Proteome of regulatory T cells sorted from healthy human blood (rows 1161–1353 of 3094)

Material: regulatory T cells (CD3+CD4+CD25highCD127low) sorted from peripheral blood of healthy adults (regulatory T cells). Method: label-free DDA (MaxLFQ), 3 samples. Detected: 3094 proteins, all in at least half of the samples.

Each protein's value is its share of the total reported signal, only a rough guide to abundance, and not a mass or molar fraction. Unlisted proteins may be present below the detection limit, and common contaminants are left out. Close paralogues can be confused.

- C19orf53 – Leydig cell tumor 10 kDa protein homolog [Q9UNZ5] — 86 ppm
- CD4 – T-cell surface glycoprotein CD4 [P01730] — 86 ppm
- STOML2 – Stomatin-like protein 2, mitochondrial [Q9UJZ1] — 86 ppm
- BTF3L4 – Transcription factor BTF3 homolog 4 [Q96K17] — 86 ppm
- AP2A1 – AP-2 complex subunit alpha-1 [O95782] — 86 ppm
- OAS2 – 2'-5'-oligoadenylate synthase 2 [P29728] — 86 ppm
- RAB2A – Ras-related protein Rab-2A [P61019] — 86 ppm
- RBBP7 – Histone-binding protein RBBP7 [Q16576] — 86 ppm
- VPS13C – Intermembrane lipid transfer protein VPS13C [Q709C8] — 85 ppm
- MX2 – Interferon-induced GTP-binding protein Mx2 [P20592] — 85 ppm
- NOP2 – 28S rRNA (cytosine(4447)-C(5))-methyltransferase [P46087] — 85 ppm
- NIT2 – Omega-amidase NIT2 [Q9NQR4] — 85 ppm
- PSMD9 – 26S proteasome non-ATPase regulatory subunit 9 [O00233] — 85 ppm
- PCYOX1 – Prenylcysteine oxidase 1 [Q9UHG3] — 85 ppm
- RFTN1 – Raftlin [Q14699] — 84 ppm
- SURF4 – Surfeit locus protein 4 [O15260] — 84 ppm
- RBM12 – RNA-binding protein 12 [Q9NTZ6] — 84 ppm
- SEC23IP – SEC23-interacting protein [Q9Y6Y8] — 84 ppm
- MAT2B – Methionine adenosyltransferase 2 subunit beta [Q9NZL9] — 84 ppm
- AK3 – GTP:AMP phosphotransferase AK3, mitochondrial [Q9UIJ7] — 84 ppm
- EIF5B – Eukaryotic translation initiation factor 5B [O60841] — 83 ppm
- DNPH1 – 5-hydroxymethyl-dUMP N-hydrolase [O43598] — 83 ppm
- SH3GLB2 – Endophilin-B2 [Q9NR46] — 83 ppm
- CAB39 – Calcium-binding protein 39 [Q9Y376] — 83 ppm
- NDUFA13 – NADH dehydrogenase [ubiquinone] 1 alpha subcomplex subunit 13 [Q9P0J0] — 83 ppm
- GET3 – ATPase GET3 [O43681] — 83 ppm
- SCLY – Selenocysteine lyase [Q96I15] — 83 ppm
- PRPF4 – U4/U6 small nuclear ribonucleoprotein Prp4 [O43172] — 83 ppm
- NUDC – Nuclear migration protein nudC [Q9Y266] — 82 ppm
- HPCAL1/HPCA – Hippocalcin-like protein 1 [P37235] — 82 ppm
- PTK2B – Protein-tyrosine kinase 2-beta [Q14289] — 82 ppm
- CUTC – Copper homeostasis protein cutC homolog [Q9NTM9] — 82 ppm
- GCDH – Glutaryl-CoA dehydrogenase, mitochondrial [Q92947] — 82 ppm
- FIP1L1 – Pre-mRNA 3'-end-processing factor FIP1 [Q6UN15] — 82 ppm
- SRSF5 – Serine/arginine-rich splicing factor 5 [Q13243] — 82 ppm
- TRADD – Tumor necrosis factor receptor type 1-associated DEATH domain protein [Q15628] — 82 ppm
- OXSR1 – Serine/threonine-protein kinase OSR1 [O95747] — 81 ppm
- GSTM1/GSTM4 – Glutathione S-transferase Mu 1 [P09488] — 81 ppm
- DDX23 – Probable ATP-dependent RNA helicase DDX23 [Q9BUQ8] — 81 ppm
- RBM15 – RNA-binding protein 15 [Q96T37] — 81 ppm
- UFM1 – Ubiquitin-fold modifier 1 [P61960] — 81 ppm
- CBX1 – Chromobox protein homolog 1 [P83916] — 81 ppm
- MOB1A/MOB1B – MOB kinase activator 1A [Q9H8S9] — 81 ppm
- RTN4 – Reticulon-4 [Q9NQC3] — 81 ppm
- PTPN11 – Tyrosine-protein phosphatase non-receptor type 11 [Q06124] — 80 ppm
- RPL36AL – Ribosomal protein eL42-like [Q969Q0] — 80 ppm
- TRNT1 – CCA tRNA nucleotidyltransferase 1, mitochondrial [Q96Q11] — 80 ppm
- HINT2 – Adenosine 5'-monophosphoramidase HINT2 [Q9BX68] — 80 ppm
- ZNF22 – Zinc finger protein 22 [P17026] — 80 ppm
- CIRBP – Cold-inducible RNA-binding protein [Q14011] — 80 ppm
- NDUFA2 – NADH dehydrogenase [ubiquinone] 1 alpha subcomplex subunit 2 [O43678] — 80 ppm
- FOXP3 – Forkhead box protein P3 [Q9BZS1] — 80 ppm
- CBFB – Core-binding factor subunit beta [Q13951] — 80 ppm
- SFXN3 – Sideroflexin-3 [Q9BWM7] — 80 ppm
- IAH1 – Isoamyl acetate-hydrolyzing esterase 1 homolog [Q2TAA2] — 80 ppm
- BACC1 – BPTF-associated chromatin complex component 1 [Q8IXM2] — 80 ppm
- SEC61B – Protein transport protein Sec61 subunit beta [P60468] — 80 ppm
- PAFAH1B2 – Platelet-activating factor acetylhydrolase IB subunit alpha2 [P68402] — 80 ppm
- PIN1 – Peptidyl-prolyl cis-trans isomerase NIMA-interacting 1 [Q13526] — 80 ppm
- GNPDA1 – Glucosamine-6-phosphate deaminase 1 [P46926] — 79 ppm
- SERPINB6 – Serpin B6 [P35237] — 79 ppm
- CAMK2G – Calcium/calmodulin-dependent protein kinase type II subunit gamma [Q13555] — 79 ppm
- UBAP2L – Ubiquitin-associated protein 2-like [Q14157] — 79 ppm
- DUT – Deoxyuridine 5'-triphosphate nucleotidohydrolase, mitochondrial [P33316] — 79 ppm
- SEC24C – Protein transport protein Sec24C [P53992] — 79 ppm
- DR1 – Protein Dr1 [Q01658] — 79 ppm
- CAMK4 – Calcium/calmodulin-dependent protein kinase type IV [Q16566] — 79 ppm
- NUCB1 – Nucleobindin-1 [Q02818] — 79 ppm
- NCBP1 – Nuclear cap-binding protein subunit 1 [Q09161] — 79 ppm
- UFL1 – E3 UFM1-protein ligase 1 [O94874] — 78 ppm
- ARF6 – ADP-ribosylation factor 6 [P62330] — 78 ppm
- LNPEP – Leucyl-cystinyl aminopeptidase [Q9UIQ6] — 78 ppm
- CYC1 – Cytochrome c1, heme protein, mitochondrial [P08574] — 78 ppm
- TOM1 – Target of Myb1 membrane trafficking protein [O60784] — 78 ppm
- SRSF10 – Serine/arginine-rich splicing factor 10 [O75494] — 78 ppm
- CDC42SE2 – CDC42 small effector protein 2 [Q9NRR3] — 78 ppm
- MCM3 – DNA replication licensing factor MCM3 [P25205] — 78 ppm
- TRAP1 – Heat shock protein 75 kDa, mitochondrial [Q12931] — 78 ppm
- PDP1 – [Pyruvate dehydrogenase [acetyl-transferring]]-phosphatase 1, mitochondrial [Q9P0J1] — 77 ppm
- IDH3G – Isocitrate dehydrogenase [NAD] subunit gamma, mitochondrial [P51553] — 77 ppm
- STRAP – Serine-threonine kinase receptor-associated protein [Q9Y3F4] — 77 ppm
- AP1M1 – AP-1 complex subunit mu-1 [Q9BXS5] — 77 ppm
- EMD – Emerin [P50402] — 77 ppm
- ATP5ME – ATP synthase F(0) complex subunit e, mitochondrial [P56385] — 77 ppm
- CISD1 – CDGSH iron-sulfur domain-containing protein 1 [Q9NZ45] — 77 ppm
- SNX3 – Sorting nexin-3 [O60493] — 77 ppm
- WDR5 – WD repeat-containing protein 5 [P61964] — 77 ppm
- BCAS2 – Pre-mRNA-splicing factor SPF27 [O75934] — 77 ppm
- GFUS – GDP-L-fucose synthase [Q13630] — 77 ppm
- LMAN1 – Protein ERGIC-53 [P49257] — 76 ppm
- UCHL5 – Ubiquitin carboxyl-terminal hydrolase isozyme L5 [Q9Y5K5] — 76 ppm
- RAE1 – mRNA export factor RAE1 [P78406] — 76 ppm
- ROCK1 – Rho-associated protein kinase 1 [Q13464] — 76 ppm
- RAP1GDS1 – Rap1 GTPase-GDP dissociation stimulator 1 [P52306] — 75 ppm
- NDUFS2 – NADH dehydrogenase [ubiquinone] iron-sulfur protein 2, mitochondrial [O75306] — 75 ppm
- MAT2A – S-adenosylmethionine synthase isoform type-2 [P31153] — 75 ppm
- LRCH4 – Leucine-rich repeat and calponin homology domain-containing protein 4 [O75427] — 75 ppm
- NDUFB9 – NADH dehydrogenase [ubiquinone] 1 beta subcomplex subunit 9 [Q9Y6M9] — 75 ppm
- SRP72 – Signal recognition particle subunit SRP72 [O76094] — 75 ppm
- SCAMP2 – Secretory carrier-associated membrane protein 2 [O15127] — 75 ppm
- NUP98 – Nuclear pore complex protein Nup98-Nup96 [P52948] — 75 ppm
- DNM1L – Dynamin-1-like protein [O00429] — 75 ppm
- AP2M1 – AP-2 complex subunit mu [Q96CW1] — 75 ppm
- SYMPK – Symplekin [Q92797] — 74 ppm
- GLG1 – Golgi apparatus protein 1 [Q92896] — 74 ppm
- TOMM70 – Mitochondrial import receptor subunit TOM70 [O94826] — 74 ppm
- KGD4 – Alpha-ketoglutarate dehydrogenase component 4 [P82909] — 74 ppm
- QDPR – Dihydropteridine reductase [P09417] — 74 ppm
- SEC11A – Signal peptidase complex catalytic subunit SEC11A [P67812] — 74 ppm
- CUL3 – Cullin-3 [Q13618] — 74 ppm
- HDHD2 – Haloacid dehalogenase-like hydrolase domain-containing protein 2 [Q9H0R4] — 74 ppm
- CHMP2A – Charged multivesicular body protein 2a [O43633] — 74 ppm
- METAP2 – Methionine aminopeptidase 2 [P50579] — 74 ppm
- TRIM25 – E3 ubiquitin/ISG15 ligase TRIM25 [Q14258] — 73 ppm
- YLPM1 – YLP motif-containing protein 1 [P49750] — 73 ppm
- CYTH1 – Cytohesin-1 [Q15438] — 73 ppm
- PSMD8 – 26S proteasome non-ATPase regulatory subunit 8 [P48556] — 73 ppm
- USP39 – Ubiquitin carboxyl-terminal hydrolase 39 [Q53GS9] — 73 ppm
- EPPK1 – Epiplakin [P58107] — 73 ppm
- LRBA – Lipopolysaccharide-responsive and beige-like anchor protein [P50851] — 73 ppm
- GPD2 – Glycerol-3-phosphate dehydrogenase, mitochondrial [P43304] — 73 ppm
- SELENOH – Selenoprotein H [Q8IZQ5] — 73 ppm
- BRIX1 – Ribosome biogenesis protein BRX1 homolog [Q8TDN6] — 73 ppm
- RALA/RALB – Ras-related protein Ral-A [P11233] — 73 ppm
- CHMP4B – Charged multivesicular body protein 4b [Q9H444] — 73 ppm
- STAT5B – Signal transducer and activator of transcription 5B [P51692] — 73 ppm
- WBP11 – WW domain-binding protein 11 [Q9Y2W2] — 73 ppm
- USP24 – Ubiquitin carboxyl-terminal hydrolase 24 [Q9UPU5] — 72 ppm
- SKP1 – S-phase kinase-associated protein 1 [P63208] — 72 ppm
- SAFB2 – Scaffold attachment factor B2 [Q14151] — 72 ppm
- PCNP – PEST proteolytic signal-containing nuclear protein [Q8WW12] — 72 ppm
- SMAP2 – Stromal membrane-associated protein 2 [Q8WU79] — 72 ppm
- HLA-F – HLA class I histocompatibility antigen, alpha chain F [P30511] — 72 ppm
- CTNNBL1 – Beta-catenin-like protein 1 [Q8WYA6] — 72 ppm
- PTPN1 – Tyrosine-protein phosphatase non-receptor type 1 [P18031] — 72 ppm
- GNA13 – Guanine nucleotide-binding protein subunit alpha-13 [Q14344] — 72 ppm
- MTREX – Exosome RNA helicase MTR4 [P42285] — 71 ppm
- NANS – N-acetylneuraminate-9-phosphate synthase [Q9NR45] — 71 ppm
- MRE11 – Double-strand break repair protein MRE11 [P49959] — 71 ppm
- NOLC1 – Nucleolar and coiled-body phosphoprotein 1 [Q14978] — 71 ppm
- NAE1 – NEDD8-activating enzyme E1 regulatory subunit [Q13564] — 71 ppm
- AGK – Acylglycerol kinase, mitochondrial [Q53H12] — 71 ppm
- STAT6 – Signal transducer and activator of transcription 6 [P42226] — 70 ppm
- GIT1 – ARF GTPase-activating protein GIT1 [Q9Y2X7] — 70 ppm
- SIN3A – Paired amphipathic helix protein Sin3a [Q96ST3] — 70 ppm
- SSR4 – Translocon-associated protein subunit delta [P51571] — 70 ppm
- PNN – Pinin [Q9H307] — 70 ppm
- CHORDC1 – Cysteine and histidine-rich domain-containing protein 1 [Q9UHD1] — 70 ppm
- Q6ZSR9 – Uncharacterized protein FLJ45252 — 70 ppm
- TRIP12 – E3 ubiquitin-protein ligase TRIP12 [Q14669] — 70 ppm
- COPS6 – COP9 signalosome complex subunit 6 [Q7L5N1] — 69 ppm
- RASSF2 – Ras association domain-containing protein 2 [P50749] — 69 ppm
- SON – Protein SON [P18583] — 69 ppm
- PYGO2 – Pygopus homolog 2 [Q9BRQ0] — 69 ppm
- VTA1 – Vacuolar protein sorting-associated protein VTA1 homolog [Q9NP79] — 69 ppm
- PRMT1 – Protein arginine N-methyltransferase 1 [Q99873] — 69 ppm
- ABLIM1 – Actin-binding LIM protein 1 [O14639] — 69 ppm
- ACOT1/ACOT2 – Acyl-coenzyme A thioesterase 1 [Q86TX2] — 69 ppm
- NOSIP – Nitric oxide synthase-interacting protein [Q9Y314] — 69 ppm
- ATP5F1D – ATP synthase F(1) complex subunit delta, mitochondrial [P30049] — 69 ppm
- ZC3H11A – Zinc finger CCCH domain-containing protein 11A [O75152] — 68 ppm
- FGD3 – FYVE, RhoGEF and PH domain-containing protein 3 [Q5JSP0] — 68 ppm
- STAG2 – Cohesin subunit SA-2 [Q8N3U4] — 68 ppm
- DDX18 – ATP-dependent RNA helicase DDX18 [Q9NVP1] — 68 ppm
- CZIB – CXXC motif containing zinc binding protein [Q9NWV4] — 68 ppm
- VAMP8 – Vesicle-associated membrane protein 8 [Q9BV40] — 68 ppm
- VPS4A – Vacuolar protein sorting-associated protein 4A [Q9UN37] — 68 ppm
- ATL3 – Atlastin-3 [Q6DD88] — 67 ppm
- CLPP – ATP-dependent Clp protease proteolytic subunit, mitochondrial [Q16740] — 67 ppm
- NDUFA12 – NADH dehydrogenase [ubiquinone] 1 alpha subcomplex subunit 12 [Q9UI09] — 67 ppm
- MYBBP1A – Myb-binding protein 1A [Q9BQG0] — 67 ppm
- CD2 – T-cell surface antigen CD2 [P06729] — 67 ppm
- ALAD – Delta-aminolevulinic acid dehydratase [P13716] — 67 ppm
- NAAA – N-acylethanolamine-hydrolyzing acid amidase [Q02083] — 67 ppm
- DDX46 – Probable ATP-dependent RNA helicase DDX46 [Q7L014] — 67 ppm
- CTCF – Transcriptional repressor CTCF [P49711] — 67 ppm
- CARHSP1 – Calcium-regulated heat-stable protein 1 [Q9Y2V2] — 67 ppm
- LARP1 – La-related protein 1 [Q6PKG0] — 67 ppm
- PFDN5 – Prefoldin subunit 5 [Q99471] — 67 ppm
- ERP44 – Endoplasmic reticulum resident protein 44 [Q9BS26] — 67 ppm
- SACM1L – Phosphatidylinositol-3-phosphatase SAC1 [Q9NTJ5] — 66 ppm
- UBE2M – NEDD8-conjugating enzyme Ubc12 [P61081] — 66 ppm
- PRRC1 – Protein PRRC1 [Q96M27] — 66 ppm
- PGM2L1 – Glucose 1,6-bisphosphate synthase [Q6PCE3] — 66 ppm
- CDKN2AIP – CDKN2A-interacting protein [Q9NXV6] — 66 ppm
- EIF5 – Eukaryotic translation initiation factor 5 [P55010] — 66 ppm
- CHMP4A – Charged multivesicular body protein 4a [Q9BY43] — 66 ppm
- LEMD2 – LEM domain-containing protein 2 [Q8NC56] — 66 ppm
- FTL – Ferritin light chain [P02792] — 66 ppm
- EIF4G2 – Eukaryotic translation initiation factor 4 gamma 2 [P78344] — 65 ppm
- SCAF4 – SR-related and CTD-associated factor 4 [O95104] — 65 ppm
- ARHGAP9 – Rho GTPase-activating protein 9 [Q9BRR9] — 65 ppm
- PPIL1 – Peptidyl-prolyl cis-trans isomerase-like 1 [Q9Y3C6] — 65 ppm